== Oryctolagus cuniculus ABAT ((S)-3-amino-2-methylpropionate transaminase) [G1SZL3] ==

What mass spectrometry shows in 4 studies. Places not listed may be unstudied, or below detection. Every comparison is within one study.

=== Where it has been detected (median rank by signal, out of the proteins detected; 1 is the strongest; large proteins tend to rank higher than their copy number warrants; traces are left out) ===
* liver — rank 120 of 800 (3 studies, 110 to 260)
* liver (Oryctolagus cuniculus with Rabbit haemorrhagic disease virus) — rank 250 of 1200 (1 study)

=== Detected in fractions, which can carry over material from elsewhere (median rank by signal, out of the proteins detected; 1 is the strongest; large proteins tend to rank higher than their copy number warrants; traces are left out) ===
* brain, extracellular vesicles — rank 270 of 1600 (1 study)